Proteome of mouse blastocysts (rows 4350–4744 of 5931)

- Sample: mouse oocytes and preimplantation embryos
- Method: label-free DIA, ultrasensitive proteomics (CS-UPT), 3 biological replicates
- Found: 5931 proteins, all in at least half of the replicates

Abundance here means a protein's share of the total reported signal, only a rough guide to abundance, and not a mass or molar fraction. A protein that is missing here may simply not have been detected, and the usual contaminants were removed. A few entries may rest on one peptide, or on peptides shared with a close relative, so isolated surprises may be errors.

Rank,Gene name,Abundance (ppm),Seen in
4350,Timm13,20,3/3
4351,Mrps10,20,3/3
4352,Ankrd28,20,3/3
4353,Pdp1,20,3/3
4354,Mbtd1,20,3/3
4355,Med1,20,3/3
4356,Lman2l,20,2/3
4357,Naga,20,3/3
4358,Myo9b,20,3/3
4359,Stxbp1,20,3/3
4360,Phax,20,3/3
4361,Rad51ap1,20,3/3
4362,Ppm1h,20,3/3
4363,Rdh13,20,3/3
4364,Znf143,20,3/3
4365,Uros,20,3/3
4366,Cisd2,20,3/3
4367,Tars3,20,3/3
4368,Tada3,20,3/3
4369,N4bp1,20,3/3
4370,Uevld,20,3/3
4371,Tmem214,20,3/3
4372,Znhit6,20,3/3
4373,Tefm,20,3/3
4374,Slain1,20,3/3
4375,P01864,20,3/3
4376,Orc5,20,3/3
4377,Pfdn5,20,3/3
4378,Marchf7,20,3/3
4379,Synj2bp,20,3/3
4380,Ficd,20,3/3
4381,Znf592,20,3/3
4382,Trpc4ap,20,3/3
4383,Ubqln4,20,3/3
4384,Ttyh2,20,3/3
4385,Chd1l,20,3/3
4386,Ddx28,20,3/3
4387,Sec14l2,20,3/3
4388,Golga3,20,3/3
4389,Aldh3a2,20,3/3
4390,Tut7,19,3/3
4391,Vkorc1,19,3/3
4392,Cds2,19,3/3
4393,Bckdk,19,3/3
4394,Man2b1,19,3/3
4395,Mms22l,19,3/3
4396,Ylpm1,19,3/3
4397,Tbc1d13,19,3/3
4398,Ints5,19,3/3
4399,Znf365,19,2/3
4400,Diaph3,19,3/3
4401,Tmem109,19,3/3
4402,Pml,19,3/3
4403,Mycbp2,19,3/3
4404,Cdc27,19,3/3
4405,Kifbp,19,3/3
4406,Aasdhppt,19,3/3
4407,Pdk1,19,3/3
4408,Atp6v0c,19,3/3
4409,Sp2,19,3/3
4410,Aplf,19,3/3
4411,Mto1,19,3/3
4412,Exog,19,3/3
4413,Otud3,19,2/3
4414,Yipf5,19,3/3
4415,Zmym2,19,3/3
4416,Nkrf,19,3/3
4417,Tor1aip2,19,3/3
4418,Washc3,19,3/3
4419,Bud31,19,3/3
4420,Jagn1,19,3/3
4421,Vars2,19,3/3
4422,Osbpl9,19,3/3
4423,Ube2d1,19,3/3
4424,Fdft1,19,3/3
4425,Stx18,19,3/3
4426,Acss2,19,3/3
4427,Asz1,19,3/3
4428,Scrn2,19,3/3
4429,Trabd,19,3/3
4430,Zcchc10,19,3/3
4431,Kctd5,19,3/3
4432,Prdm10,19,3/3
4433,Acp5,19,3/3
4434,Ppp3ca,19,3/3
4435,Cgas,19,3/3
4436,Usf1,19,3/3
4437,Nanog,19,3/3
4438,Mrpl10,19,3/3
4439,Ap1s2,19,2/3
4440,Aurkc,19,3/3
4441,Ercc6,19,3/3
4442,Pofut2,19,3/3
4443,Ankle2,19,3/3
4444,Rab17,19,3/3
4445,Dynlrb1,19,3/3
4446,Gemin2,19,3/3
4447,Cpped1,19,3/3
4448,Sil1,19,3/3
4449,Gtf3c1,19,3/3
4450,Adgrg1,19,2/3
4451,Snrnp27,19,3/3
4452,Ech1,19,3/3
4453,Piwil1,19,3/3
4454,Triqk,19,3/3
4455,Oosp3,19,3/3
4456,Zc3h6,19,3/3
4457,Znrf2,19,3/3
4458,Slc35a3,19,3/3
4459,Acaca,19,3/3
4460,Gas2l3,19,3/3
4461,Secisbp2l,19,3/3
4462,Eppk1,19,3/3
4463,Lpcat4,19,3/3
4464,Epb41l1,19,3/3
4465,Mlycd,19,3/3
4466,Stxbp6,19,3/3
4467,Pla2g6,19,3/3
4468,Pstpip1,19,3/3
4469,Znf771,19,3/3
4470,Stx16,19,3/3
4471,Alg10b,19,3/3
4472,Plekha1,18,3/3
4473,Cd36,18,3/3
4474,Tbc1d25,18,2/3
4475,Tdp2,18,3/3
4476,Phospho2,18,3/3
4477,Mospd2,18,3/3
4478,Tmem168,18,3/3
4479,Mcee,18,3/3
4480,Tent4b,18,3/3
4481,Ccar2,18,3/3
4482,Sfswap,18,3/3
4483,Mfsd10,18,3/3
4484,Atl3,18,3/3
4485,Ctc1,18,3/3
4486,Dbil5,18,3/3
4487,Fam76a,18,3/3
4488,Sh3bp2,18,3/3
4489,Pltp,18,3/3
4490,Bcap29,18,3/3
4491,Gprc5c,18,3/3
4492,Isoc2a,18,3/3
4493,Eif4g3,18,3/3
4494,Fadd,18,3/3
4495,Glg1,18,3/3
4496,Osbpl6,18,3/3
4497,Ddx4,18,3/3
4498,Msto1,18,3/3
4499,Retreg3,18,3/3
4500,Arhgef1,18,3/3
4501,Hbs1l,18,3/3
4502,Tmed2,18,3/3
4503,Ampd3,18,3/3
4504,Crot,18,3/3
4505,Gphn,18,3/3
4506,Rnf141,18,2/3
4507,Terf1,18,3/3
4508,Rcor2,18,3/3
4509,Cmss1,18,3/3
4510,Ptdss1,18,3/3
4511,Dbr1,18,3/3
4512,Atp6v0a2,18,3/3
4513,Gpat2,18,3/3
4514,Ltbp1,18,3/3
4515,Mcoln1,18,3/3
4516,Myrf,18,3/3
4517,Slc39a4,18,3/3
4518,Yipf3,18,3/3
4519,Kdm2a,18,3/3
4520,Pkn2,18,3/3
4521,Trappc9,18,3/3
4522,Pusl1,18,3/3
4523,Ppp1r2,18,3/3
4524,Pinx1,18,3/3
4525,Brd8,18,3/3
4526,Dtd2,18,3/3
4527,Wdr47,18,3/3
4528,Cfap410,18,2/3
4529,Cd164l2,18,3/3
4530,Pcyox1l,18,3/3
4531,Exoc6b,18,2/3
4532,Coq8a,18,3/3
4533,Saal1,18,3/3
4534,Rprd2,18,3/3
4535,Hddc2,18,3/3
4536,Eps8,18,3/3
4537,Ensa,18,3/3
4538,Eipr1,18,3/3
4539,Gtpbp10,18,3/3
4540,Cenpo,18,3/3
4541,Nucb2,18,3/3
4542,Lhpp,18,3/3
4543,Dclk1,18,3/3
4544,Selenok,18,3/3
4545,Armh3,17,3/3
4546,Rbis,17,3/3
4547,Setx,17,3/3
4548,Clptm1l,17,3/3
4549,Nepro,17,3/3
4550,Tor2a,17,3/3
4551,Aff4,17,3/3
4552,rp9,17,3/3
4553,Ercc6l,17,3/3
4554,Abhd6,17,3/3
4555,Pigk,17,3/3
4556,Ppp1r13l,17,3/3
4557,Brca2,17,3/3
4558,Kdm4a,17,3/3
4559,Usp1,17,3/3
4560,Cetn3,17,3/3
4561,Cnnm2,17,3/3
4562,Sirt2,17,3/3
4563,Map3k4,17,3/3
4564,Ccnh,17,3/3
4565,Pigb,17,3/3
4566,Akap17b,17,3/3
4567,Mlh1,17,3/3
4568,Prkci,17,3/3
4569,Mpdz,17,3/3
4570,Atf1,17,3/3
4571,Snap47,17,3/3
4572,Rint1,17,3/3
4573,Haus3,17,3/3
4574,Atg4b,17,3/3
4575,Fbxo7,17,3/3
4576,Ggps1,17,3/3
4577,Hps6,17,3/3
4578,Mmaa,17,3/3
4579,Hook2,17,3/3
4580,Pkp4,17,3/3
4581,R3hdm4,17,3/3
4582,Creg1,17,3/3
4583,Caskin1,17,3/3
4584,Lgals9,17,3/3
4585,Nsdhl,17,3/3
4586,Tex19.1,17,3/3
4587,Bmp2k,17,3/3
4588,Dipk1a,17,3/3
4589,Icmt,17,3/3
4590,Crlf3,17,3/3
4591,Gmnn,17,3/3
4592,Jak1,17,3/3
4593,Optn,17,3/3
4594,Mt-Cyb,17,2/3
4595,Dph1,17,3/3
4596,Adss1,17,3/3
4597,Trmt2a,17,3/3
4598,Hmox2,17,3/3
4599,Eif4enif1,17,3/3
4600,Resf1,17,3/3
4601,Smad3,17,3/3
4602,Sergef,17,3/3
4603,Sbf1,17,3/3
4604,Mrpl16,17,3/3
4605,Bsdc1,17,3/3
4606,Sin3b,17,3/3
4607,Oosp1,17,3/3
4608,Wdfy1,17,3/3
4609,Dctn6,17,3/3
4610,Mospd1,17,3/3
4611,Rhbdd1,17,3/3
4612,Vps33a,17,3/3
4613,Rngtt,17,3/3
4614,Nsl1,17,3/3
4615,Gpbp1,17,3/3
4616,Pias4,17,3/3
4617,Ppp1r12c,17,3/3
4618,Fbxo42,17,3/3
4619,Mcur1,17,3/3
4620,Scamp1,16,3/3
4621,Slc35b3,16,3/3
4622,Cdca3,16,3/3
4623,Ipcef1,16,3/3
4624,Spp1,16,3/3
4625,Epn1,16,3/3
4626,Mak16,16,3/3
4627,Syne2,16,3/3
4628,Acap2,16,3/3
4629,Ptov1,16,3/3
4630,Ephb3,16,3/3
4631,Setd1a,16,3/3
4632,Retreg2,16,3/3
4633,Dr1,16,3/3
4634,Zc2hc1a,16,3/3
4635,Agpat3,16,3/3
4636,Fam83h,16,3/3
4637,Nup37,16,3/3
4638,Rai14,16,3/3
4639,Syvn1,16,3/3
4640,Siah1b,16,3/3
4641,Pnisr,16,3/3
4642,Stk25,16,3/3
4643,Gcnt4,16,2/3
4644,Bcar3,16,3/3
4645,Ccnb2,16,3/3
4646,Hook3,16,3/3
4647,Glmp,16,3/3
4648,Lgmn,16,3/3
4649,Pmf1,16,3/3
4650,Efr3a,16,3/3
4651,Mastl,16,3/3
4652,Acaa1b,16,3/3
4653,Dpp9,16,3/3
4654,Yif1a,16,3/3
4655,Ghdc,16,3/3
4656,Taf8,16,3/3
4657,Gle1,16,3/3
4658,Mmtag2,16,3/3
4659,Rwdd4,16,3/3
4660,Selenoo,16,3/3
4661,Cep164,16,2/3
4662,Nsmce2,16,3/3
4663,Syap1,16,3/3
4664,Ppp2r5e,16,3/3
4665,Ccnt2,16,3/3
4666,Ndufaf1,16,3/3
4667,Wfs1,16,3/3
4668,Dus2,16,3/3
4669,Esrrb,16,3/3
4670,Rnf34,16,3/3
4671,Lmtk2,16,3/3
4672,Hal,16,3/3
4673,Tubgcp2,16,3/3
4674,Dgat1,16,3/3
4675,Acacb,16,3/3
4676,Rbks,16,3/3
4677,Tjap1,16,3/3
4678,Msantd2,16,3/3
4679,Arl6ip4,16,3/3
4680,Pip4p1,16,3/3
4681,Ptpn18,16,3/3
4682,Mink1,16,3/3
4683,Fkbp11,16,3/3
4684,Dus3l,16,3/3
4685,Rabggtb,16,3/3
4686,Dock1,16,3/3
4687,Jade1,16,3/3
4688,Nt5c3a,16,3/3
4689,Nxn,16,3/3
4690,Lrch4,16,3/3
4691,Zyg11b,16,2/3
4692,Pnpla6,16,3/3
4693,Fndc3a,16,3/3
4694,Jtb,16,3/3
4695,Smg9,16,3/3
4696,Inpp5d,16,3/3
4697,Man1a2,16,3/3
4698,Pnma5,16,3/3
4699,Foxj3,16,3/3
4700,Suco,16,2/3
4701,Ice1,16,3/3
4702,Poc1a,15,3/3
4703,Ntpcr,15,3/3
4704,Cnpy3,15,3/3
4705,Gpat4,15,3/3
4706,Arhgap18,15,3/3
4707,Rbpms,15,3/3
4708,Arhgap35,15,3/3
4709,Aamdc,15,3/3
4710,Naa38,15,3/3
4711,Mrps35,15,3/3
4712,Rps6kb1,15,3/3
4713,Nr2c2ap,15,3/3
4714,Ilvbl,15,3/3
4715,Brap,15,3/3
4716,Entpd6,15,3/3
4717,Stx6,15,3/3
4718,Evi5,15,3/3
4719,Fam210a,15,3/3
4720,Pum2,15,3/3
4721,Pik3cb,15,3/3
4722,Hp1bp3,15,3/3
4723,Fam221a,15,3/3
4724,Tdrd7,15,3/3
4725,Cep57l1,15,3/3
4726,Ccp110,15,3/3
4727,Tvp23b,15,3/3
4728,Anks1a,15,3/3
4729,Cenph,15,3/3
4730,Pdcl3,15,3/3
4731,Mettl9,15,3/3
4732,Ufm1,15,3/3
4733,Fyn,15,3/3
4734,Parp2,15,3/3
4735,Becn1,15,3/3
4736,Eci2,15,3/3
4737,Tcl1b5,15,3/3
4738,Ankrd27,15,3/3
4739,Snip1,15,3/3
4740,Chid1,15,3/3
4741,Cox16,15,3/3
4742,Tada1,15,3/3
4743,Lig4,15,3/3
4744,Slc35a2,15,3/3